**Mitofusin 2 (MFN2) in Bos taurus**

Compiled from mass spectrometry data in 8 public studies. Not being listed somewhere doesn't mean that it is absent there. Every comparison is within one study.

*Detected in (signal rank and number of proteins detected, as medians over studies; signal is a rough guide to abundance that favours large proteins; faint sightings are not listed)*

kidney; #730 of 5200 (1 study)
arcuate nucleus; #810 of 4300 (1 study)
oocytes; #520 of 840 (1 study)
8-12 cell embryo; #780 of 1600 (1 study)
embryo; #870 of 1700 (1 study)
4-6 cell embryo; #1100 of 1600 (1 study)
myoblasts; #2300 of 4800 (1 study)
anterior pituitary; #2100 of 3800 (1 study)
granulosa cells; #2500 of 4100 (1 study)